**Uncharacterized protein (5566701) in Aedes aegypti [Q179M1]**

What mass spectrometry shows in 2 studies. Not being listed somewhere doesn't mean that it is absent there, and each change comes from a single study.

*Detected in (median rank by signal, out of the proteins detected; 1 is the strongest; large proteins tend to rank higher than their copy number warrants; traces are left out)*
• testis (Aedes aegypti with Wolbachia pipientis); no. 390 of 2400 (1 study)
• midgut; no. 940 of 2900 (1 study)

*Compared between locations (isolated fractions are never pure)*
• early embryo vs testis, in Aedes aegypti: quantified only in testis (n=3)